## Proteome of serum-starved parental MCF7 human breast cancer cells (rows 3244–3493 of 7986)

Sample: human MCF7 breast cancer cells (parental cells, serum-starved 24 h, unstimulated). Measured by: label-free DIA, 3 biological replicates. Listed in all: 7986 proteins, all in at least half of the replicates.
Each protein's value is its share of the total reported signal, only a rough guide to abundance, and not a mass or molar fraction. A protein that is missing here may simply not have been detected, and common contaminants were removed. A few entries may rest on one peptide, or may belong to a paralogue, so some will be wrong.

gene,accession,protein name,share (ppm)
DNAJB6,O75190,DnaJ homolog subfamily B member 6,25
CHMP2B,Q9UQN3,Charged multivesicular body protein 2b,25
CNOT9,Q92600,CCR4-NOT transcription complex subunit 9,25
GBE1,Q04446,"1,4-alpha-glucan-branching enzyme",25
TEAD4,Q15561,Transcriptional enhancer factor TEF-3,25
ARL6IP4,Q66PJ3,ADP-ribosylation factor-like protein 6-interacting protein 4,25
UBE2A,P49459,Ubiquitin-conjugating enzyme E2 A,25
KDM3B,Q7LBC6,Lysine-specific demethylase 3B,25
DIP2A,Q14689,Disco-interacting protein 2 homolog A,25
ATP2B1,P20020,Plasma membrane calcium-transporting ATPase 1,25
GSTT1,P30711,Glutathione S-transferase theta-1,25
NIFK,Q9BYG3,MKI67 FHA domain-interacting nucleolar phosphoprotein,25
UBAC1,Q9BSL1,Ubiquitin-associated domain-containing protein 1,25
MTA3,Q9BTC8,Metastasis-associated protein MTA3,25
CSNK1D,P48730,Casein kinase I isoform delta,25
SEC14L1,Q92503,SEC14-like protein 1,25
RPS6KA1,Q15418,Ribosomal protein S6 kinase alpha-1,25
PPIE,Q9UNP9,Peptidyl-prolyl cis-trans isomerase E,25
PI4K2A,Q9BTU6,Phosphatidylinositol 4-kinase type 2-alpha,25
TOMM7,Q9P0U1,Mitochondrial import receptor subunit TOM7 homolog,25
LRRC31,Q6UY01,Leucine-rich repeat-containing protein 31,25
RPS6KB2,Q9UBS0,Ribosomal protein S6 kinase beta-2,25
PIGO,Q8TEQ8,"GPI ethanolamine phosphate transferase 3, catalytic subunit",25
MFAP1,P55081,Microfibrillar-associated protein 1,25
ISG20L2,Q9H9L3,Interferon-stimulated 20 kDa exonuclease-like 2,25
MBD2,Q9UBB5,Methyl-CpG-binding domain protein 2,25
OS9,Q13438,Protein OS-9,25
AGO2,Q9UKV8,Protein argonaute-2,25
CA8,P35219,Carbonic anhydrase-related protein,25
AASS,Q9UDR5,"Alpha-aminoadipic semialdehyde synthase, mitochondrial",25
LSR,Q86X29,Lipolysis-stimulated lipoprotein receptor,25
SMPDL3B,Q92485,Acid sphingomyelinase-like phosphodiesterase 3b,25
DNMT3A,Q9Y6K1,DNA (cytosine-5)-methyltransferase 3A,25
CDKN2AIPNL,Q96HQ2,CDKN2AIP N-terminal-like protein,25
ARRDC1,Q8N5I2,Arrestin domain-containing protein 1,25
SRXN1,Q9BYN0,Sulfiredoxin-1,25
PARD3,Q8TEW0,Partitioning defective 3 homolog,25
GTF2E2,P29084,Transcription initiation factor IIE subunit beta,25
SYNJ2BP,P57105,Synaptojanin-2-binding protein,25
URM1,Q9BTM9,Ubiquitin-related modifier 1,25
SLC33A1,O00400,Acetyl-coenzyme A transporter 1,25
CFAP298,P57076,Cilia- and flagella-associated protein 298,25
IGSF3,O75054,Immunoglobulin superfamily member 3,25
LLGL1,Q15334,Lethal(2) giant larvae protein homolog 1,25
AARSD1,Q9BTE6,Alanyl-tRNA editing protein Aarsd1,25
DDX31,Q9H8H2,ATP-dependent DNA helicase DDX31,25
MCU,Q8NE86,"Calcium uniporter protein, mitochondrial",25
VTI1B,Q9UEU0,Vesicle transport through interaction with t-SNAREs homolog 1B,25
TIMM23,O14925,Mitochondrial import inner membrane translocase subunit Tim23,25
TSPAN13,O95857,Tetraspanin-13,25
FKBP15,Q5T1M5,FK506-binding protein 15,25
KIF4A,O95239,Chromosome-associated kinesin KIF4A,25
LLPH,Q9BRT6,Protein LLP homolog,25
MAPK1IP1L,Q8NDC0,MAPK-interacting and spindle-stabilizing protein-like,25
NUDT9,Q9BW91,"ADP-ribose pyrophosphatase, mitochondrial",25
ASDURF,L0R819,ASNSD1 upstream open reading frame protein,25
IPO11,Q9UI26,Importin-11,25
DUSP3,P51452,Dual specificity protein phosphatase 3,25
NCOA3,Q9Y6Q9,Nuclear receptor coactivator 3,25
ERBIN,Q96RT1,Erbin,25
YTHDC1,Q96MU7,YTH domain-containing protein 1,25
MNAT1,P51948,CDK-activating kinase assembly factor MAT1,25
CD63,P08962,CD63 antigen,25
HECTD3,Q5T447,E3 ubiquitin-protein ligase HECTD3,25
SDHC,Q99643,"Succinate dehydrogenase cytochrome b560 subunit, mitochondrial",25
ACBD7,Q8N6N7,Acyl-CoA-binding domain-containing protein 7,25
TEX10,Q9NXF1,Testis-expressed protein 10,25
ANKRD39,Q53RE8,Ankyrin repeat domain-containing protein 39,25
PTP4A2,Q12974,Protein tyrosine phosphatase type IVA 2,25
PLXNB2,O15031,Plexin-B2,25
ASL,P04424,Argininosuccinate lyase,25
RCOR1,Q9UKL0,REST corepressor 1,25
UTP4,Q969X6,U3 small nucleolar RNA-associated protein 4 homolog,25
CST3,P01034,Cystatin-C,25
EXOC8,Q8IYI6,Exocyst complex component 8,25
TBC1D17,Q9HA65,TBC1 domain family member 17,25
OTUD7B,Q6GQQ9,OTU domain-containing protein 7B,25
TRMT6,Q9UJA5,tRNA (adenine(58)-N(1))-methyltransferase non-catalytic subunit TRM6,25
STX17,P56962,Syntaxin-17,25
SCAMP2,O15127,Secretory carrier-associated membrane protein 2,25
PRKD2,Q9BZL6,Serine/threonine-protein kinase D2,25
APC2,O95996,Adenomatous polyposis coli protein 2,24
WASH3P/WASH2P,C4AMC7,Putative WAS protein family homolog 3,24
HBS1L,Q9Y450,HBS1-like protein,24
FN3K,Q9H479,Fructosamine-3-kinase,24
POLR3F,Q9H1D9,DNA-directed RNA polymerase III subunit RPC6,24
DHRS7B,Q6IAN0,Dehydrogenase/reductase SDR family member 7B,24
INTS6,Q9UL03,Integrator complex subunit 6,24
TBC1D10A,Q9BXI6,TBC1 domain family member 10A,24
GINS4,Q9BRT9,DNA replication complex GINS protein SLD5,24
GRIPAP1,Q4V328,GRIP1-associated protein 1,24
STAG2,Q8N3U4,Cohesin subunit SA-2,24
SNX8,Q9Y5X2,Sorting nexin-8,24
NOL11,Q9H8H0,Nucleolar protein 11,24
ERAP1,Q9NZ08,Endoplasmic reticulum aminopeptidase 1,24
IFIT5,Q13325,Interferon-induced protein with tetratricopeptide repeats 5,24
MISP,Q8IVT2,Mitotic interactor and substrate of PLK1,24
CERS6,Q6ZMG9,Ceramide synthase 6,24
CASP8,Q14790,Caspase-8,24
PYROXD2,Q8N2H3,Pyridine nucleotide-disulfide oxidoreductase domain-containing protein 2,24
INTS1,Q8N201,Integrator complex subunit 1,24
POFUT1,Q9H488,GDP-fucose protein O-fucosyltransferase 1,24
MAP3K2,Q9Y2U5,Mitogen-activated protein kinase kinase kinase 2,24
RAB4A,P20338,Ras-related protein Rab-4A,24
PEX19,P40855,Peroxisomal biogenesis factor 19,24
IMPA2,O14732,Inositol monophosphatase 2,24
WIPI2,Q9Y4P8,WD repeat domain phosphoinositide-interacting protein 2,24
MTPAP,Q9NVV4,"Poly(A) RNA polymerase, mitochondrial",24
BCAS2,O75934,Pre-mRNA-splicing factor SPF27,24
NRF1,Q16656,Nuclear respiratory factor 1,24
LANCL2,Q9NS86,LanC-like protein 2,24
RAB12,Q6IQ22,Ras-related protein Rab-12,24
WDR44,Q5JSH3,WD repeat-containing protein 44,24
SREK1,Q8WXA9,Splicing regulatory glutamine/lysine-rich protein 1,24
ERGIC2,Q96RQ1,Endoplasmic reticulum-Golgi intermediate compartment protein 2,24
BRD4,O60885,Bromodomain-containing protein 4,24
RAI1,Q7Z5J4,Retinoic acid-induced protein 1,24
COG8,Q96MW5,Conserved oligomeric Golgi complex subunit 8,24
SLC25A22,Q9H936,Mitochondrial glutamate carrier 1,24
CHCHD1,Q96BP2,Small ribosomal subunit protein mS37,24
HEXIM1,O94992,Protein HEXIM1,24
POLR2F,P61218,"DNA-directed RNA polymerases I, II, and III subunit RPABC2",24
URB2,Q14146,Unhealthy ribosome biogenesis protein 2 homolog,24
EPN2,O95208,Epsin-2,24
GADD45GIP1,Q8TAE8,Large ribosomal subunit protein mL64,24
PPP2R5A,Q15172,Serine/threonine-protein phosphatase 2A 56 kDa regulatory subunit alpha isoform,24
MRPL33,O75394,Large ribosomal subunit protein bL33m,24
ACSF2,Q96CM8,"Medium-chain acyl-CoA ligase ACSF2, mitochondrial",24
ATP6AP2,O75787,Renin receptor,24
BTAF1,O14981,TATA-binding protein-associated factor 172,24
CAPN7,Q9Y6W3,Calpain-7,24
SDC4,P31431,Syndecan-4,24
MARCHF5,Q9NX47,E3 ubiquitin-protein ligase MARCHF5,24
PKN2,Q16513,Serine/threonine-protein kinase N2,24
KRT20,P35900,"Keratin, type I cytoskeletal 20",24
LYSMD2,Q8IV50,LysM and putative peptidoglycan-binding domain-containing protein 2,24
CUX1,P39880,Homeobox protein cut-like 1,24
SPPL2A,Q8TCT8,Signal peptide peptidase-like 2A,24
CEP97,Q8IW35,Centrosomal protein of 97 kDa,24
CHD3,Q12873,Chromodomain-helicase-DNA-binding protein 3,24
FNTA,P49354,Protein farnesyltransferase/geranylgeranyltransferase type-1 subunit alpha,24
ARGLU1,Q9NWB6,Arginine and glutamate-rich protein 1,24
WNK1,Q9H4A3,Serine/threonine-protein kinase WNK1,24
MCFD2,Q8NI22,Multiple coagulation factor deficiency protein 2,24
SEC24B,O95487,Protein transport protein Sec24B,23
RSF1,Q96T23,Remodeling and spacing factor 1,23
PI4KA,P42356,Phosphatidylinositol 4-kinase alpha,23
TTC4,O95801,Tetratricopeptide repeat protein 4,23
CTDP1,Q9Y5B0,RNA polymerase II subunit A C-terminal domain phosphatase,23
SDF4,Q9BRK5,45 kDa calcium-binding protein,23
CWF19L1,Q69YN2,CWF19-like protein 1,23
EED,O75530,Polycomb protein EED,23
DPP7,Q9UHL4,Dipeptidyl peptidase 2,23
MED23,Q9ULK4,Mediator of RNA polymerase II transcription subunit 23,23
BCAR1,P56945,Breast cancer anti-estrogen resistance protein 1,23
DCTD,P32321,Deoxycytidylate deaminase,23
RRP9,O43818,U3 small nucleolar RNA-interacting protein 2,23
DVL2,O14641,Segment polarity protein dishevelled homolog DVL-2,23
GLE1,Q53GS7,mRNA export factor GLE1,23
NAGA,P17050,Alpha-N-acetylgalactosaminidase,23
UBE2S,Q16763,Ubiquitin-conjugating enzyme E2 S,23
PTGR3,Q8N4Q0,Prostaglandin reductase 3,23
LMAN2L,Q9H0V9,VIP36-like protein,23
OSBPL2,Q9H1P3,Oxysterol-binding protein-related protein 2,23
QRICH1,Q2TAL8,Transcriptional regulator QRICH1,23
WDR73,Q6P4I2,Integrator complex assembly factor WDR73,23
PPM1E,Q8WY54,Protein phosphatase 1E,23
CD55,P08174,Complement decay-accelerating factor,23
PDK3,Q15120,"[Pyruvate dehydrogenase (acetyl-transferring)] kinase isozyme 3, mitochondrial",23
MFF,Q9GZY8,Mitochondrial fission factor,23
TIMM9,Q9Y5J7,Mitochondrial import inner membrane translocase subunit Tim9,23
ANAPC4,Q9UJX5,Anaphase-promoting complex subunit 4,23
IFT122,Q9HBG6,Intraflagellar transport protein 122 homolog,23
ORC5,O43913,Origin recognition complex subunit 5,23
MRPL51,Q4U2R6,Large ribosomal subunit protein mL51,23
EXOSC7,Q15024,Exosome complex component RRP42,23
NADSYN1,Q6IA69,Glutamine-dependent NAD(+) synthetase,23
ITPR3,Q14573,"Inositol 1,4,5-trisphosphate-gated calcium channel ITPR3",23
TBC1D23,Q9NUY8,TBC1 domain family member 23,23
AP1G2,O75843,AP-1 complex subunit gamma-like 2,23
FAM241B,Q96D05,Protein FAM241B,23
GRHL2,Q6ISB3,Grainyhead-like protein 2 homolog,23
GNL3L,Q9NVN8,Guanine nucleotide-binding protein-like 3-like protein,23
NPC2,P61916,NPC intracellular cholesterol transporter 2,23
TRIM26,Q12899,Tripartite motif-containing protein 26,23
CCNH,P51946,Cyclin-H,23
CSTF2T,Q9H0L4,Cleavage stimulation factor subunit 2 tau variant,23
SKIC2,Q15477,Superkiller complex protein 2,23
TSEN54,Q7Z6J9,tRNA-splicing endonuclease subunit Sen54,23
NCAM2,O15394,Neural cell adhesion molecule 2,23
PFN3,P60673,Profilin-3,23
EHMT1,Q9H9B1,Histone-lysine N-methyltransferase EHMT1,23
PUM2,Q8TB72,Pumilio homolog 2,23
LAGE3,Q14657,EKC/KEOPS complex subunit LAGE3,23
MAPK9,P45984,Mitogen-activated protein kinase 9,23
ZFYVE19,Q96K21,Abscission/NoCut checkpoint regulator,23
RNF14,Q9UBS8,E3 ubiquitin-protein ligase RNF14,23
TRRAP,Q9Y4A5,Transformation/transcription domain-associated protein,23
ELP2,Q6IA86,Elongator complex protein 2,23
GNB1L,Q9BYB4,Guanine nucleotide-binding protein subunit beta-like protein 1,23
PPIL4,Q8WUA2,Peptidyl-prolyl cis-trans isomerase-like 4,23
SCPEP1,Q9HB40,Retinoid-inducible serine carboxypeptidase,23
RWDD1,Q9H446,RWD domain-containing protein 1,23
SRA1,Q9HD15,Steroid receptor RNA activator 1,23
RP2,O75695,Protein XRP2,23
KTI12,Q96EK9,Protein KTI12 homolog,23
PHC3,Q8NDX5,Polyhomeotic-like protein 3,23
LMCD1,Q9NZU5,LIM and cysteine-rich domains protein 1,23
PPP4R2,Q9NY27,Serine/threonine-protein phosphatase 4 regulatory subunit 2,23
IGBP1,P78318,Immunoglobulin-binding protein 1,23
CHRAC1,Q9NRG0,Chromatin accessibility complex protein 1,23
ELOF1,P60002,Transcription elongation factor 1 homolog,23
PRKAA1,Q13131,5'-AMP-activated protein kinase catalytic subunit alpha-1,23
NUDT8,Q8WV74,Mitochondrial coenzyme A diphosphatase NUDT8,23
TELO2,Q9Y4R8,Telomere length regulation protein TEL2 homolog,23
ACOT8,O14734,Acyl-coenzyme A thioesterase 8,23
HOOK1,Q9UJC3,Protein Hook homolog 1,23
RFK,Q969G6,Riboflavin kinase,22
STRN,O43815,Striatin,22
MDN1,Q9NU22,Midasin,22
BCS1L,Q9Y276,Mitochondrial chaperone BCS1,22
APOE,P02649,Apolipoprotein E,22
BCL2L13,Q9BXK5,Bcl-2-like protein 13,22
PHYKPL,Q8IUZ5,5-phosphohydroxy-L-lysine phospho-lyase,22
ATAD3B,Q5T9A4,ATPase family AAA domain-containing protein 3B,22
TMSB4X,P62328,Thymosin beta-4,22
PLCB4,Q15147,"1-phosphatidylinositol 4,5-bisphosphate phosphodiesterase beta-4",22
FHOD1,Q9Y613,FH1/FH2 domain-containing protein 1,22
STAM2,O75886,Signal transducing adapter molecule 2,22
SQLE,Q14534,Squalene monooxygenase,22
EXOC1,Q9NV70,Exocyst complex component 1,22
RWDD4,Q6NW29,RWD domain-containing protein 4,22
DPH1,Q9BZG8,2-(3-amino-3-carboxypropyl)histidine synthase subunit 1,22
ZMYM3,Q14202,Zinc finger MYM-type protein 3,22
LDLR,P01130,Low-density lipoprotein receptor,22
RPP25,Q9BUL9,Ribonuclease P protein subunit p25,22
PUM1,Q14671,Pumilio homolog 1,22
SEC22A,Q96IW7,Vesicle-trafficking protein SEC22a,22
CNOT10,Q9H9A5,CCR4-NOT transcription complex subunit 10,22
RNGTT,O60942,mRNA-capping enzyme,22
POU3F4,P49335,"POU domain, class 3, transcription factor 4",22
INTS12,Q96CB8,Integrator complex subunit 12,22
SLC29A1,Q99808,Equilibrative nucleoside transporter 1,22
SPC25,Q9HBM1,Kinetochore protein Spc25,22
TOR3A,Q9H497,Torsin-3A,22
TBC1D10B,Q4KMP7,TBC1 domain family member 10B,22
DHX8,Q14562,ATP-dependent RNA helicase DHX8,22
SSR3,Q9UNL2,Translocon-associated protein subunit gamma,22
METTL2A,Q96IZ6,tRNA N(3)-cytidine methyltransferase METTL2A,22
CENPB,P07199,Major centromere autoantigen B,22